Bacillus subtilis yhjG Uncharacterized aromatic compound monooxygenase YhjG

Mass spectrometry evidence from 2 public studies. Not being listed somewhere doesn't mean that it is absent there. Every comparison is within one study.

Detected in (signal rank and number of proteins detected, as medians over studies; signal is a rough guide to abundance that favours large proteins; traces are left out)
cultured cells  rank 1100 of 1700 (1 study)
pellicle biofilm  rank 1600 of 2500 (1 study)

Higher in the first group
20 h vs 8 h of biofilm growth, in pellicle biofilm of Bacillus subtilis NCIB 3610: 19x (n=3)
32 h vs 8 h of biofilm growth, in pellicle biofilm of Bacillus subtilis NCIB 3610: 28x (n=3)